Oxidoreductase NAD-binding domain-containing protein 1 (Oxnad1) in Rattus norvegicus

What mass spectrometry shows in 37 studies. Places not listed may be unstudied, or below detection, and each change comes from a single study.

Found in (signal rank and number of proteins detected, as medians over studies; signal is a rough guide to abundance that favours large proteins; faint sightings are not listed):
left ventricle [#970 of 5400 (1 study)]
right ventricle [#960 of 5300 (1 study)]
heart left ventricle [#840 of 3300 (4 studies, 310 to 2100)]
heart [#1200 of 4300 (8 studies, middle half 830 to 2000)]
kidney [#1800 of 7300 (3 studies, 1600 to 2700)]
right atrium [#1700 of 5700 (1 study)]
left atrium [#1700 of 5600 (1 study)]
frontal cortex [#2000 of 6700 (1 study)]
INS-1E cells [#2600 of 10000 (1 study)]
kidney tubules [#2300 of 5900 (1 study)]
cardiomyocytes [#2200 of 5500 (1 study)]
R28 cells [#2100 of 4200 (1 study)]
liver [#2100 of 3700 (7 studies, 200 to 3500)]
neurointermediate lobe of pituitary [#3200 of 7400 (2 studies, 2800 to 3700)]
glomerulus [#3100 of 6200 (1 study)]
bone marrow mesenchymal stromal cells [#3400 of 7300 (1 study)]
cerebellum molecular layer [#2900 of 5100 (1 study)]
cerebellar white matter [#2800 of 4900 (1 study)]
atrial cardiomyocytes [#2700 of 4400 (1 study)]
hippocampus [#3800 of 7700 (2 studies, 3300 to 4200)]
cultured neuronal cells [#3600 of 6300 (1 study)]
INS-1 cells [#3400 of 5000 (1 study)]
primitive heart tube [#4100 of 7100 (1 study)]
heart primordium [#4200 of 7200 (1 study)]

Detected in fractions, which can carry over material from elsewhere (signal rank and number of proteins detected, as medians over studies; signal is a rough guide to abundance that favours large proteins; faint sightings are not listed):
INS-1E cells, membranes [#1300 of 9300 (1 study)]
frontal cortex, synaptosomes [#1600 of 6700 (1 study)]

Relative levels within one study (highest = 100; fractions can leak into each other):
right ventricle 100, left ventricle 96, right atrium 37, left atrium 37
kidney 100, skeletal muscle 26, lung 14, testis 13
fractions of INS-1E cells: membranes 100, whole 44, nucleus 23, cytoplasm 13

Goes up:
membrane-enriched fraction of rat L6 myoblast cell line differentiated into myotubes; 7-day myotubes vs undifferentiated myoblasts: 1.4-fold (n=3)

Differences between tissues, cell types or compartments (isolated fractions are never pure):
Rattus norvegicus INS-1E cells; cytoplasm vs total lysate: 4.4-fold lower (n=3)
Rattus norvegicus INS-1E cells; membrane fraction vs total lysate: 1.8-fold higher (n=3)
Rattus norvegicus INS-1E cells; nucleus vs total lysate: 2-fold lower (n=3)
heart tissue of rats; left atrium vs left ventricle: 2.6-fold lower (n=3)
Rattus norvegicus; lung vs kidney: 6.9-fold lower (n=4)
heart tissue of rats; right atrium vs right ventricle: 2.7-fold lower (n=3)
Rattus norvegicus; leg muscle vs kidney: 2.9-fold lower (n=4)
Rattus norvegicus; testis vs kidney: 7.3-fold lower (n=4)